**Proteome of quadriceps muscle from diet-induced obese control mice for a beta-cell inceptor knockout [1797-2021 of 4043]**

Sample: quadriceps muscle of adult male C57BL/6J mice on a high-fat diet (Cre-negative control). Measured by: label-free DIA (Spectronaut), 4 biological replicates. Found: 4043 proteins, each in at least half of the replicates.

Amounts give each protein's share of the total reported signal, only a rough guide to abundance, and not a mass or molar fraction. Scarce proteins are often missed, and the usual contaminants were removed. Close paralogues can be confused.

1797. Impdh2, Inosine-5'-monophosphate dehydrogenase 2: 28 ppm
1798. Hlcs, Biotin--protein ligase: 28 ppm
1799. Etf1, Eukaryotic peptide chain release factor subunit 1: 28 ppm
1800. Cpox, Oxygen-dependent coproporphyrinogen-III oxidase, mitochondrial: 28 ppm
1801. Nudt21, Cleavage and polyadenylation specificity factor subunit 5: 28 ppm, found in 2 of 4
1802. Cnn3, Calponin-3: 28 ppm
1803. Adh1, Alcohol dehydrogenase 1: 28 ppm
1804. Sf3b3, Splicing factor 3B subunit 3: 28 ppm
1805. Psme1, Proteasome activator complex subunit 1: 28 ppm
1806. Plcl2, Inactive phospholipase C-like protein 2: 28 ppm
1807. Mbl2, Mannose-binding protein C: 28 ppm, found in 2 of 4
1808. Ntpcr, Cancer-related nucleoside-triphosphatase homolog: 28 ppm
1809. Hook3, Protein Hook homolog 3: 28 ppm
1810. Mrpl11, Large ribosomal subunit protein uL11m: 28 ppm, found in 2 of 4
1811. Ggact, Gamma-glutamylaminecyclotransferase: 28 ppm
1812. Cope, Coatomer subunit epsilon: 28 ppm
1813. Dhx15, ATP-dependent RNA helicase DHX15: 28 ppm
1814. Snrnp70, U1 small nuclear ribonucleoprotein 70 kDa: 28 ppm, found in 3 of 4
1815. Mcat, Malonyl-CoA-acyl carrier protein transacylase, mitochondrial: 28 ppm
1816. Mrpl39, Large ribosomal subunit protein mL39: 28 ppm
1817. Pdia3, Protein disulfide-isomerase A3: 28 ppm
1818. Fgf13, Fibroblast growth factor 13: 28 ppm
1819. Agk, Acylglycerol kinase, mitochondrial: 28 ppm
1820. Popdc2, Popeye domain-containing protein 2: 28 ppm, found in 2 of 4
1821. Dcaf7, DDB1- and CUL4-associated factor 7: 28 ppm, found in 2 of 4
1822. Csnk2a1, Casein kinase II subunit alpha: 28 ppm
1823. Gcdh, Glutaryl-CoA dehydrogenase, mitochondrial: 28 ppm
1824. Ppp1ca, Serine/threonine-protein phosphatase PP1-alpha catalytic subunit: 28 ppm
1825. Akt2, RAC-beta serine/threonine-protein kinase: 28 ppm
1826. Epb41l3, Band 4.1-like protein 3: 28 ppm
1827. Aldh7a1, Alpha-aminoadipic semialdehyde dehydrogenase: 28 ppm
1828. Cyb5r3, NADH-cytochrome b5 reductase 3: 27 ppm
1829. Ttll12, Tubulin--tyrosine ligase-like protein 12: 27 ppm, found in 2 of 4
1830. Coq3, Ubiquinone biosynthesis O-methyltransferase, mitochondrial: 27 ppm
1831. Dpt, Dermatopontin: 27 ppm, found in 2 of 4
1832. Ube2i, SUMO-conjugating enzyme UBC9: 27 ppm
1833. Filip1, Filamin-A-interacting protein 1: 27 ppm
1834. Naalad2, N-acetylated-alpha-linked acidic dipeptidase 2: 27 ppm
1835. Kif5c, Kinesin heavy chain isoform 5C: 27 ppm
1836. Odr4, Protein odr-4 homolog: 27 ppm, found in 3 of 4
1837. Lgmn, Legumain: 27 ppm
1838. Rnf114, E3 ubiquitin-protein ligase RNF114: 27 ppm
1839. Sgta, Small glutamine-rich tetratricopeptide repeat-containing protein alpha: 27 ppm, found in 3 of 4
1840. Srp54, Signal recognition particle subunit SRP54: 27 ppm
1841. Rbks, Ribokinase: 27 ppm
1842. Dync1li1, Cytoplasmic dynein 1 light intermediate chain 1: 27 ppm
1843. Myh11, Isoform of O08638, Myosin-11: 27 ppm
1844. H2-Q10, H-2 class I histocompatibility antigen, Q10 alpha chain: 27 ppm, found in 2 of 4
1845. Cyp27a1, Sterol 26-hydroxylase, mitochondrial: 27 ppm, found in 3 of 4
1846. Aarsd1, Alanyl-tRNA editing protein Aarsd1: 27 ppm
1847. Ubr1, E3 ubiquitin-protein ligase UBR1: 27 ppm
1848. Aldh1a3, Retinaldehyde dehydrogenase 3: 27 ppm, found in 2 of 4
1849. Rpl13, Large ribosomal subunit protein eL13: 27 ppm
1850. Ilf3, Interleukin enhancer-binding factor 3: 27 ppm
1851. Epm2aip1, EPM2A-interacting protein 1: 27 ppm
1852. Ksr1, Kinase suppressor of Ras 1: 27 ppm
1853. Smoc2, SPARC-related modular calcium-binding protein 2: 27 ppm, found in 3 of 4
1854. Steap3, Isoform of Q8CI59, Metalloreductase STEAP3: 27 ppm, found in 2 of 4
1855. Hbs1l, HBS1-like protein: 27 ppm
1856. Ppp2r5e, Serine/threonine-protein phosphatase 2A 56 kDa regulatory subunit epsilon isoform: 27 ppm
1857. Padi2, Protein-arginine deiminase type-2: 27 ppm
1858. Ckap4, Cytoskeleton-associated protein 4: 27 ppm, found in 2 of 4
1859. Ralb, Ras-related protein Ral-B: 27 ppm
1860. Xpo1, Exportin-1: 27 ppm
1861. Camk1, Calcium/calmodulin-dependent protein kinase type 1: 27 ppm
1862. Tst, Thiosulfate sulfurtransferase: 27 ppm, found in 3 of 4
1863. Steap4, Metalloreductase STEAP4: 27 ppm
1864. Mrpl33, Large ribosomal subunit protein bL33m: 27 ppm
1865. Zbtb16, Zinc finger and BTB domain-containing 16: 27 ppm
1866. Hsd17b4, Peroxisomal multifunctional enzyme type 2: 27 ppm
1867. Vta1, Vacuolar protein sorting-associated protein VTA1 homolog: 27 ppm
1868. Aimp1, Aminoacyl tRNA synthase complex-interacting multifunctional protein 1: 26 ppm
1869. Hnrnpk, Heterogeneous nuclear ribonucleoprotein K: 26 ppm
1870. Ctsa, Lysosomal protective protein: 26 ppm, found in 3 of 4
1871. Fmo2, Dimethylaniline monooxygenase [N-oxide-forming] 2: 26 ppm
1872. C2cd2, C2 domain-containing protein 2: 26 ppm
1873. Alad, Delta-aminolevulinic acid dehydratase: 26 ppm
1874. Lamtor1, Ragulator complex protein LAMTOR1: 26 ppm, found in 2 of 4
1875. Ruvbl1, RuvB-like 1: 26 ppm
1876. Wwp1, NEDD4-like E3 ubiquitin-protein ligase WWP1: 26 ppm
1877. Prpsap1, Phosphoribosyl pyrophosphate synthase-associated protein 1: 26 ppm
1878. Rpl38, Large ribosomal subunit protein eL38: 26 ppm, found in 3 of 4
1879. Nid2, Nidogen-2: 26 ppm
1880. Ctbp1, C-terminal-binding protein 1: 26 ppm, found in 3 of 4
1881. Plcd4, 1-phosphatidylinositol 4,5-bisphosphate phosphodiesterase delta-4: 26 ppm
1882. Man2c1, Alpha-mannosidase 2C1: 26 ppm
1883. Smap, Small acidic protein: 26 ppm, found in 2 of 4
1884. Bcl2l13, Bcl-2-like protein 13: 26 ppm, found in 3 of 4
1885. Phyhd1, Phytanoyl-CoA dioxygenase domain-containing protein 1: 26 ppm, found in 3 of 4
1886. Selenbp2, Isoform of Q63836, Selenium-binding protein 2: 26 ppm
1887. Galt, Galactose-1-phosphate uridylyltransferase: 26 ppm
1888. Nudt13, NAD(P)H pyrophosphatase NUDT13, mitochondrial: 26 ppm
1889. Sgcd, Delta-sarcoglycan: 26 ppm
1890. Kif1b, Kinesin-like protein KIF1B: 26 ppm, found in 3 of 4
1891. Upf1, Regulator of nonsense transcripts 1: 26 ppm
1892. Gbp6, Guanylate-binding protein 6: 26 ppm
1893. Cideb, Lipid transferase CIDEB: 26 ppm, found in 2 of 4
1894. Slc44a2, Choline transporter-like protein 2: 26 ppm
1895. Abcb8, Mitochondrial potassium channel ATP-binding subunit: 26 ppm, found in 3 of 4
1896. Immt, MICOS complex subunit Mic60: 26 ppm
1897. Srp68, Signal recognition particle subunit SRP68: 26 ppm
1898. Tmed4, Transmembrane emp24 domain-containing protein 4: 26 ppm
1899. Srsf7, Serine/arginine-rich splicing factor 7: 26 ppm
1900. Wnk1, Serine/threonine-protein kinase WNK1: 26 ppm
1901. Ermp1, Endoplasmic reticulum metallopeptidase 1: 26 ppm, found in 2 of 4
1902. Mrpl9, Large ribosomal subunit protein bL9m: 26 ppm
1903. Cast, Calpastatin: 26 ppm
1904. Mff, Mitochondrial fission factor: 26 ppm, found in 3 of 4
1905. Eefsec, Selenocysteine-specific elongation factor: 26 ppm
1906. Nsfl1c, NSFL1 cofactor p47: 26 ppm
1907. Ckap5, Cytoskeleton-associated protein 5: 26 ppm
1908. Efhd2, Isoform of Q9D8Y0, EF-hand domain-containing protein D2: 26 ppm
1909. Ptrh2, Peptidyl-tRNA hydrolase 2, mitochondrial: 25 ppm
1910. Ppp1r3a, Protein phosphatase 1 regulatory subunit 3A: 25 ppm
1911. Nfix, Isoform of P70257, Nuclear factor 1: 25 ppm
1912. Tex264, Testis-expressed protein 264 homolog: 25 ppm
1913. Dmxl2, DmX-like protein 2: 25 ppm, found in 3 of 4
1914. Ptges2, Prostaglandin E synthase 2: 25 ppm
1915. Sult1a1, Isoform of P52840, Sulfotransferase: 25 ppm
1916. Psma1, Proteasome subunit alpha type-1: 25 ppm
1917. Comp, Cartilage oligomeric matrix protein: 25 ppm
1918. Slc25a42, Mitochondrial coenzyme A transporter SLC25A42: 25 ppm
1919. Slc35b1, Solute carrier family 35 member B1: 25 ppm
1920. Celf1, CUGBP Elav-like family member 1: 25 ppm
1921. Map4k5, Mitogen-activated protein kinase kinase kinase kinase 5: 25 ppm
1922. Poglut1, Protein O-glucosyltransferase 1: 25 ppm
1923. Pccb, Propionyl-CoA carboxylase beta chain, mitochondrial: 25 ppm
1924. Samd4a, Protein Smaug homolog 1: 25 ppm
1925. Sod3, Extracellular superoxide dismutase [Cu-Zn]: 25 ppm, found in 2 of 4
1926. Pgam5, Serine/threonine-protein phosphatase PGAM5, mitochondrial: 25 ppm, found in 3 of 4
1927. Fam114a2, Protein FAM114A2: 25 ppm, found in 3 of 4
1928. Asph, Aspartyl/asparaginyl beta-hydroxylase: 25 ppm
1929. Entpd2, Ectonucleoside triphosphate diphosphohydrolase 2: 25 ppm, found in 2 of 4
1930. Mrpl22, Large ribosomal subunit protein uL22m: 25 ppm, found in 3 of 4
1931. Igf2r, Cation-independent mannose-6-phosphate receptor: 25 ppm
1932. Jpt1, Jupiter microtubule associated homolog 1: 25 ppm, found in 2 of 4
1933. Myh1, Myosin-1: 25 ppm
1934. Mrpl15, Large ribosomal subunit protein uL15m: 25 ppm, found in 3 of 4
1935. Mrps16, Small ribosomal subunit protein bS16m: 25 ppm, found in 2 of 4
1936. Numa1, Nuclear mitotic apparatus protein 1: 25 ppm
1937. Cep170b, Centrosomal protein of 170 kDa protein B: 25 ppm, found in 2 of 4
1938. Pmm1, Phosphomannomutase 1: 25 ppm, found in 2 of 4
1939. Dnajb5, DnaJ homolog subfamily B member 5: 25 ppm
1940. Usp10, Ubiquitin carboxyl-terminal hydrolase 10: 25 ppm
1941. Asl, Argininosuccinate lyase: 25 ppm, found in 3 of 4
1942. Atp6v0d1, V-type proton ATPase subunit d 1: 25 ppm
1943. Glg1, Golgi apparatus protein 1: 25 ppm
1944. Ei24, Etoposide-induced protein 2.4: 25 ppm
1945. Sf3b1, Splicing factor 3B subunit 1: 25 ppm
1946. Lpp, Lipoma-preferred partner homolog: 25 ppm
1947. Xpo7, Exportin-7: 24 ppm
1948. Tmem65, Transmembrane protein 65: 24 ppm
1949. Sugt1, Protein SGT1 homolog: 24 ppm
1950. Apex1, DNA repair nuclease/redox regulator APEX1: 24 ppm
1951. Ncln, BOS complex subunit NCLN: 24 ppm
1952. Itih4, Inter alpha-trypsin inhibitor, heavy chain 4: 24 ppm, found in 3 of 4
1953. Myo18b, Myosin motor domain-containing protein: 24 ppm
1954. Ssr4, Translocon-associated protein subunit delta: 24 ppm
1955. Adk, Adenosine kinase: 24 ppm, found in 3 of 4
1956. Cars1, Cysteine--tRNA ligase, cytoplasmic: 24 ppm
1957. Csnk2b, Casein kinase II subunit beta: 24 ppm
1958. Arpc1b, Actin-related protein 2/3 complex subunit 1B: 24 ppm, found in 3 of 4
1959. Wfs1, Wolframin: 24 ppm
1960. Tm9sf3, Transmembrane 9 superfamily member 3: 24 ppm
1961. Carnmt1, Carnosine N-methyltransferase: 24 ppm
1962. Trnt1, CCA tRNA nucleotidyltransferase 1, mitochondrial: 24 ppm
1963. Casq1, Calsequestrin-1: 24 ppm
1964. Ace, Angiotensin-converting enzyme: 24 ppm
1965. Clu, Clusterin: 24 ppm, found in 2 of 4
1966. Spcs2, Signal peptidase complex subunit 2: 24 ppm
1967. Rbx1, E3 ubiquitin-protein ligase RBX1: 24 ppm, found in 2 of 4
1968. Ptgr2, Prostaglandin reductase 2: 24 ppm
1969. Serpind1, Heparin cofactor 2: 24 ppm
1970. Abcb4, Phosphatidylcholine translocator ABCB4: 24 ppm
1971. Slc3a2, Amino acid transporter heavy chain SLC3A2: 24 ppm
1972. Ubqln1, Ubiquilin-1: 24 ppm
1973. Anpep, Aminopeptidase N: 24 ppm
1974. Agxt, Alanine--glyoxylate aminotransferase: 24 ppm, found in 2 of 4
1975. Ppcs, Phosphopantothenate--cysteine ligase: 24 ppm
1976. Pecam1, Platelet endothelial cell adhesion molecule: 24 ppm, found in 3 of 4
1977. Babam1, BRISC and BRCA1-A complex member 1: 24 ppm, found in 3 of 4
1978. Dffa, DNA fragmentation factor subunit alpha: 24 ppm, found in 3 of 4
1979. Tnmd, Tenomodulin: 24 ppm, found in 2 of 4
1980. Prob1, DUF4585 domain-containing protein: 24 ppm, found in 2 of 4
1981. Sfpq, Splicing factor, proline- and glutamine-rich: 24 ppm
1982. Gmps, GMP synthase [glutamine-hydrolyzing]: 24 ppm
1983. Gck, Hexokinase-4: 24 ppm, found in 3 of 4
1984. Fabp5, Fatty acid-binding protein 5: 24 ppm
1985. Col18a1, Collagen alpha-1(XVIII) chain: 24 ppm, found in 2 of 4
1986. Mrpl27, Large ribosomal subunit protein bL27m: 24 ppm
1987. Ube4a, Ubiquitin conjugation factor E4 A: 24 ppm
1988. Acy1, Isoform of Q99JW2, N-acyl-L-amino-acid amidohydrolase: 24 ppm
1989. H1-0, Histone H1.0: 24 ppm, found in 3 of 4
1990. Trip12, E3 ubiquitin-protein ligase TRIP12: 24 ppm
1991. Commd1, COMM domain-containing protein 1: 23 ppm
1992. Col3a1, Collagen alpha-1(III) chain: 23 ppm
1993. Mecr, Enoyl-[acyl-carrier-protein] reductase, mitochondrial: 23 ppm
1994. Rock1, Rho-associated protein kinase 1: 23 ppm, found in 3 of 4
1995. Mydgf, Myeloid-derived growth factor: 23 ppm
1996. Qki, KH domain-containing RNA-binding protein QKI: 23 ppm, found in 2 of 4
1997. Pdxk, Pyridoxal kinase: 23 ppm
1998. Ube3c, Ubiquitin-protein ligase E3C: 23 ppm, found in 2 of 4
1999. Dhrs7b, Dehydrogenase/reductase SDR family member 7B: 23 ppm
2000. Mlip, Muscular LMNA-interacting protein: 23 ppm
2001. Pkia, cAMP-dependent protein kinase inhibitor alpha: 23 ppm
2002. Mrpl44, Large ribosomal subunit protein mL44: 23 ppm
2003. Oxr1, Oxidation resistance protein 1: 23 ppm
2004. Septin4, Septin-4: 23 ppm
2005. Phykpl, 5-phosphohydroxy-L-lysine phospho-lyase: 23 ppm
2006. Cdipt, CDP-diacylglycerol--inositol 3-phosphatidyltransferase: 23 ppm, found in 2 of 4
2007. Eif3f, Eukaryotic translation initiation factor 3 subunit F: 23 ppm, found in 2 of 4
2008. Vcl, Vinculin: 23 ppm
2009. Vps26b, Vacuolar protein sorting-associated protein 26B: 23 ppm, found in 3 of 4
2010. Rbbp9, Serine hydrolase RBBP9: 23 ppm, found in 3 of 4
2011. Mfn1, Mitofusin-1: 23 ppm
2012. Bpnt2, Golgi-resident adenosine 3',5'-bisphosphate 3'-phosphatase: 23 ppm
2013. Rhot2, Mitochondrial Rho GTPase 2: 23 ppm
2014. Mrpl19, Large ribosomal subunit protein bL19m: 23 ppm, found in 3 of 4
2015. Lars1, Leucine--tRNA ligase, cytoplasmic: 23 ppm
2016. Hax1, HCLS1-associated protein X-1: 23 ppm
2017. Rpl13a, Large ribosomal subunit protein uL13: 23 ppm
2018. Armc1, Armadillo repeat-containing protein 1: 23 ppm
2019. Dnajb4, DnaJ homolog subfamily B member 4: 23 ppm
2020. Mrps28, Small ribosomal subunit protein bS1m: 23 ppm
2021. Setd3, Actin-histidine N-methyltransferase: 23 ppm